A0A287V4M4, Uncharacterized protein, Hordeum vulgare

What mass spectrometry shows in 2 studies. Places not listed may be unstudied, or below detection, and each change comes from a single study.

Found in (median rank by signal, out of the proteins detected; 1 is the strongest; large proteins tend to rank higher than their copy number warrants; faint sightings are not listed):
* shoot: #790 of 1800 (1 study)
* root: #1000 of 1900 (1 study)
* root tip: #1800 of 3900 (1 study)

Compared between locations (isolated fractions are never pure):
* shoot vs root, untreated, in Hordeum vulgare: 1.8x higher (n=3)